Kryptolebias marmoratus elongation factor 2-like (XP_017262755.1)

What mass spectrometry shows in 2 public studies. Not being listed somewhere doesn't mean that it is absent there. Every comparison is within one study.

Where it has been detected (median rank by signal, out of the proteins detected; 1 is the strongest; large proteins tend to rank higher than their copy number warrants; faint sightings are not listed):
liver — rank 19 of 800 (1 study)
gonad — rank 75 of 370 (1 study)
brain — rank 140 of 810 (1 study)
forebrain — rank 450 of 1200 (1 study)